# SM 60:2;O3

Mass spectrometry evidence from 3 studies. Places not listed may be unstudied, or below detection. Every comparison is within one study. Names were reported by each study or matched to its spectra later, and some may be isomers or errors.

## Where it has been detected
kidney (Mus musculus); 1 study
liver (Mus musculus); 1 study
blood plasma (Rattus norvegicus); 1 study